**urod – Uroporphyrinogen decarboxylase, Danio rerio**

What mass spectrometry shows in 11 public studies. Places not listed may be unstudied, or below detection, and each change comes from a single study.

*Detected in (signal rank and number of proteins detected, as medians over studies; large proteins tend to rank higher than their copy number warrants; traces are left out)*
- PAC2 cells  rank 580 of 6400 (1 study)
- retina  rank 340 of 1300 (1 study)
- atrium  rank 1000 of 5300 (1 study)
- brain  rank 430 of 800 (1 study)
- embryo  rank 1200 of 5700 (2 studies)
- liver  rank 1400 of 5200 (1 study)
- larval trunk  rank 1600 of 5700 (1 study)
- larva  rank 1700 of 6000 (1 study)
- ventricle  rank 1600 of 5000 (1 study)
- sperm  rank 1800 of 4700 (1 study)
- eye  rank 1600 of 2700 (1 study)

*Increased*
- day 28 (late stationary phase) vs day 4 (early exponential phase) — zebrafish PAC2 embryonic cell line cultured cells — 1.7× (n=3)
- day 18 (early stationary phase) vs day 7 (mid-exponential phase) — zebrafish PAC2 embryonic cell line cultured cells — 1.6× (n=3)